# Drosophila melanogaster Mitogen-activated protein kinase kinase kinase kinase (hppy)

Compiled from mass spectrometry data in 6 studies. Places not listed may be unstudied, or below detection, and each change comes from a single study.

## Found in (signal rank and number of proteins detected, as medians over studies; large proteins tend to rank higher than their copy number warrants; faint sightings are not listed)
testis	no. 860 of 5700 (1 study)
S2R+ cells	no. 2700 of 4200 (1 study)
larva	no. 3400 of 5000 (1 study)

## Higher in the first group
fat body of third instar Drosophila melanogaster larvae; POLγ exonuclease-deficient mtDNA mutator vs tamas wild-type control: 2.9x (n=4)
dissected guts of adult male Drosophila melanogaster; P. entomophila infection (6 h) vs uninfected: 1.8x (n=5)
dissected guts of adult male Drosophila melanogaster; P. entomophila infection (16 h) vs uninfected: 1.8x (n=5)

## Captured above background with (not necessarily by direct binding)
oligo-dT polyA+ RNA pull-downs from Drosophila S2 cells; formaldehyde crosslinked vs non-crosslinked: quantified only in FA (n=3)